Toxoplasma gondii TGGT1_288000 Bacterial alpha-2-macroglobulin MG10 domain-containing protein

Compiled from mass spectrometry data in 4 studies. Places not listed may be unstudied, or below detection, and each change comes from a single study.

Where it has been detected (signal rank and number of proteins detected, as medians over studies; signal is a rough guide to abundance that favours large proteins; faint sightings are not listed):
  cultured cells — rank 1300 of 2600 (1 study)
  tachyzoites — rank 1800 of 4800 (2 studies, 1700 to 1800)

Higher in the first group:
  iron depletion (deferoxamine) vs control [Toxoplasma gondii GT1 tachyzoites purified from infected human foreskin fibroblast cultures]: 2.4x (n=3)
  1% oxygen vs 21% oxygen, in parasites with wild-type TgPRO [Toxoplasma gondii tachyzoites (RH dKU80 background) complemented with TgPRO, grown in human fibroblasts and isolated]: 1.6x (n=3)
  1% oxygen vs 21% oxygen, in parasites with RNA-binding-deficient TgPRO mutant [Toxoplasma gondii tachyzoites (RH dKU80 background) complemented with TgPRO, grown in human fibroblasts and isolated]: 1.6x (n=3)